== arx-1, Actin-related protein 3 in Caenorhabditis elegans ==

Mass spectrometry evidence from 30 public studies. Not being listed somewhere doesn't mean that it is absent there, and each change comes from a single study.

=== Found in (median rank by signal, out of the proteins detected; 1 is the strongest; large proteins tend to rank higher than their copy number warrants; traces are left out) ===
young adult | #1100 of 5200 (2 studies, 1100 to 1200)
embryo | #690 of 1900 (1 study)
larva | #1000 of 3300 (1 study)
dauer larva | #990 of 3100 (1 study)
whole body | #1300 of 5100 (9 studies, middle half 730 to 1800)
L4 larva | #1400 of 6000 (1 study)
whole animal | #1200 of 4300 (5 studies, 340 to 1400)
whole organism | #1300 of 4100 (6 studies, 840 to 1900)
whole worm | #800 of 1400 (1 study)
gonad | #1300 of 2500 (1 study)
intestine | #1200 of 2100 (1 study)
gravid adult | #1600 of 3400 (1 study)

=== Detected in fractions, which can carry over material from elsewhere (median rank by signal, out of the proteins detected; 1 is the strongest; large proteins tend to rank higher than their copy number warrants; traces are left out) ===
whole-animal lysate, insoluble fraction | #420 of 2700 (1 study)
whole-animal lysate, soluble fraction | #790 of 4000 (1 study)
whole animal, insoluble fraction | #1100 of 3900 (1 study)

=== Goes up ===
single whole adult Caenorhabditis elegans worms | adult day 10 vs adult day 1 | 1.6× (n=10)

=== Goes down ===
whole adult C. elegans worms | day 5 vs day 1 of adulthood, wild type | 2× (n=4)